## Arabidopsis thaliana Small ribosomal subunit protein mS29 (At1g16870) [AT1G16870]

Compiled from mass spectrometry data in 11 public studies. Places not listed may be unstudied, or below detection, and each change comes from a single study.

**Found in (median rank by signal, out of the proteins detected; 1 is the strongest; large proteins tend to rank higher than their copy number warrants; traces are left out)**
* embryo  no. 640 of 1900 (1 study)
* root  no. 2200 of 7100 (4 studies, 1200 to 4400)
* cell suspension culture  no. 1900 of 4800 (1 study)

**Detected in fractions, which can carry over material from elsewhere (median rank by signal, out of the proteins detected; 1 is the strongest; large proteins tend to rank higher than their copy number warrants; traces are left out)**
* cultured cells, clathrin-coated vesicles  no. 270 of 3400 (1 study)

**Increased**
* ciaf1-1 mutant vs wild type Col-0, in leaves of mature rosette of Arabidopsis thaliana: 1.3x (n=2)
* pNHP1 line vs wild type, in leaves of 28-day-old Arabidopsis thaliana plants: quantified only in pNHP1 (n=3)

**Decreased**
* 72 h white light vs 0 h (etiolated), in whole seedlings of Arabidopsis thaliana Col-0 grown 3 days in the dark: 1.9x (n=3)
* 96 h white light vs 0 h (etiolated), in whole seedlings of Arabidopsis thaliana Col-0 grown 3 days in the dark: 4.6x (n=3)

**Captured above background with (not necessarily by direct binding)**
* mtIF3-HA pull-down vs wild-type control pull-down, in anti-HA pull-downs from mitochondria purified from Arabidopsis thaliana: 25x (n=2)